**tktA – Transketolase, Citrobacter rodentium**

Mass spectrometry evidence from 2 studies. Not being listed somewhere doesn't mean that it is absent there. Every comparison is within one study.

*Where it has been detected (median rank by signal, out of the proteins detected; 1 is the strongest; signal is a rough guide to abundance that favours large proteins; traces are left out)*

• colon epithelium (Mus musculus with Citrobacter rodentium)  #4000 of 6300 (1 study)

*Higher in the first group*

• wild-type C. rodentium-attached cells (6 dpi) vs uninfected [EpCAM+ colonic epithelial cells sorted from distal colon of C57BL/6 mice]: 15x (n=3)
• CRM12 C. rodentium-attached cells (6 dpi) vs uninfected [EpCAM+ colonic epithelial cells sorted from distal colon of C57BL/6 mice]: 7.7x (n=3)
• C. rodentium-attached vs non-attached cells, wild-type infection at 6 dpi [EpCAM+ colonic epithelial cells sorted from distal colon of C57BL/6 mice]: 11x (n=3)
• C. rodentium-attached vs non-attached cells, CRM12 infection at 6 dpi [EpCAM+ colonic epithelial cells sorted from distal colon of C57BL/6 mice]: 5.4x (n=3)